## RGD1311756, similar to hypothetical protein FLJ20950 in Rattus norvegicus

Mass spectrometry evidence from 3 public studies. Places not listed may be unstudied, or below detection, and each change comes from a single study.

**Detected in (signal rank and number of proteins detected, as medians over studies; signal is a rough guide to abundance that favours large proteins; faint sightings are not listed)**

* left ventricle  #420 of 5400 (1 study)
* right ventricle  #470 of 5300 (1 study)
* right atrium  #720 of 5700 (1 study)
* left atrium  #740 of 5600 (1 study)
* neurointermediate lobe of pituitary  #3200 of 7800 (1 study)
* cardiomyocytes  #2900 of 5500 (1 study)

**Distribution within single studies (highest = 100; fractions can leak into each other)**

* left ventricle 100, right ventricle 87, right atrium 43, left atrium 38

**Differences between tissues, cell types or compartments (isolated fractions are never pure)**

* left atrium vs left ventricle — heart tissue of rats — 2.6× lower (n=3)
* right atrium vs right ventricle — heart tissue of rats — 2× lower (n=3)